# PS 20:4_22:6

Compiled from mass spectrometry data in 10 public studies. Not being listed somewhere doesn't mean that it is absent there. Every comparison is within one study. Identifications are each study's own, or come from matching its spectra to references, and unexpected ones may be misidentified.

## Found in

liver (Mus musculus): 3 studies
brain (Mus musculus): 2 studies
basal ganglia (Mus musculus): 2 studies
cerebellum (Mus musculus): 2 studies
cerebral cortex (Mus musculus): 2 studies
hippocampus (Mus musculus): 2 studies
hypothalamus (Mus musculus): 2 studies
medulla (Mus musculus): 2 studies
midbrain (Mus musculus): 2 studies
olfactory bulb (Mus musculus): 2 studies
pons (Mus musculus): 2 studies
thalamus (Mus musculus): 2 studies
hippocampus (Homo sapiens): 1 study
blood (Homo sapiens): 1 study
adrenal gland (Mus musculus): 1 study
brown adipose tissue (Mus musculus): 1 study
kidney (Mus musculus): 1 study
skeletal muscle (Mus musculus): 1 study
testis (Mus musculus): 1 study
adipose tissue (Mus musculus): 1 study
liver tumor (Mus musculus): 1 study

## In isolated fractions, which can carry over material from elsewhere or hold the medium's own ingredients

skeletal muscle, mitochondria (Mus musculus): 1 study

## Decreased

Fads2 knockout vs wild type — brain of 8-10 week old male C57BL/6J mice — 3.1x (n=3)
Fads2 knockout vs wild type — brown adipose tissue of 8-10 week old male C57BL/6J mice — 1.9x (n=3)
Fads2 knockout vs wild type — kidney of 8-10 week old male C57BL/6J mice — 1.8x (n=3)
Fads2 knockout vs wild type — liver of 8-10 week old male C57BL/6J mice — 2.9x (n=3)
Fads2 knockout vs wild type — skeletal muscle of 8-10 week old male C57BL/6J mice — 1.9x (n=3)